Title: FA 4:0

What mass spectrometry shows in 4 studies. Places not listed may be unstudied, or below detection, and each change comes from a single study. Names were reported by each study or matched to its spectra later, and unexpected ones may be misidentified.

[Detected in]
• milk (Bos taurus); 1 study
• cerebrospinal fluid (Homo sapiens); 1 study
• blood serum (Homo sapiens); 1 study
• liver (Macaca fascicularis); 1 study
• blood serum (Macaca fascicularis); 1 study
• hepatic portal vein serum (Macaca fascicularis); 1 study
• cultured cells (Salmonella enterica); 1 study

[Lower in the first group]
• 400 µM H2O2 (30 min) vs untreated — Salmonella enterica cells grown in MOPS-glucose minimal medium — 19× (n=5)